== Zymomonas mobilis greA (Transcription elongation factor GreA) [O50237] ==

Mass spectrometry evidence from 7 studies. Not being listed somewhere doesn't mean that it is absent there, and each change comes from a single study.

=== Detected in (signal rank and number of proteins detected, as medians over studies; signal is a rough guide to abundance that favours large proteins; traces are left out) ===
cultured cells	rank 230 of 1500 (7 studies, 210 to 350)

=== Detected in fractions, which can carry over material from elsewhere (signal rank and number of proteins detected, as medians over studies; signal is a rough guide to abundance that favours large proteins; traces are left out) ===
cultured cells, culture medium	rank 240 of 1200 (1 study)

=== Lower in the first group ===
cell pellets of Zymomonas mobilis ZM4 expressing Caulobacter crescentus glycosyl hydrolase GH3; cellobiose-adapted growth vs glucose growth: 1.8x (n=3)
extracellular fraction (culture supernatant) of Zymomonas mobilis ZM4 expressing Caulobacter crescentus glycosyl hydrolase GH3; cellobiose-adapted growth vs glucose growth: 2x (n=3)
extracellular fraction (culture supernatant) of Zymomonas mobilis ZM4 expressing Caulobacter crescentus glycosyl hydrolase GH3; sucrose-adapted growth vs glucose growth: 1.7x (n=3)
anaerobic minimal-medium cultures of Zymomonas mobilis ZM4 grown on glucose; ammonium-limited shift to N2 fixation (2 h) vs ammonium-replete control at 2 h: 1.5x (n=2)
anaerobic minimal-medium cultures of Zymomonas mobilis ZM4 grown on glucose; 6 h vs first sample during ammonium-limited shift to N2 fixation: 1.7x (n=3)